## Rattus norvegicus EGF-containing fibulin-like extracellular matrix protein 1 (Efemp1)

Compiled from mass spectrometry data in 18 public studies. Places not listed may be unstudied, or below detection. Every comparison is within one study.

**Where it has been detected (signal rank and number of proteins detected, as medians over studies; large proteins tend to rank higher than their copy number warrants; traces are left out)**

urine	#110 of 1900 (1 study)
tendon	#60 of 220 (1 study)
cerebrospinal fluid	#140 of 730 (2 studies, 120 to 150)
lung	#940 of 7600 (2 studies, 810 to 1100)
biotube graft	#720 of 1600 (1 study)
glomerulus	#2000 of 6200 (1 study)
right atrium	#2100 of 5700 (1 study)
left atrium	#2200 of 5600 (1 study)
heart left ventricle	#1800 of 3400 (1 study)
testis	#2400 of 5600 (1 study)
heart	#2300 of 4600 (5 studies, 1300 to 2800)
right ventricle	#2600 of 5300 (1 study)
kidney	#3300 of 7300 (3 studies, 3200 to 5000)
left ventricle	#3000 of 5400 (1 study)
neurointermediate lobe of pituitary	#4700 of 7000 (1 study)
bone marrow mesenchymal stromal cells	#5000 of 7300 (1 study)

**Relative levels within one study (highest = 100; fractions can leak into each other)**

lung 100, testis 36, kidney 19

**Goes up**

Rbm20 knockout vs wild type, in ventricular heart tissue of 3-week-old rats: 2.1x (n=8)

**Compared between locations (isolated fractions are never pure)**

tubules vs glomeruli, after ex vivo perifusion, in Rattus norvegicus: 8.7x lower (n=3)
left atrium vs left ventricle, in heart tissue of rats: 1.9x higher (n=3)
lung vs kidney, in Rattus norvegicus: 4.1x higher (n=4)
right atrium vs right ventricle, in heart tissue of rats: 1.7x higher (n=3)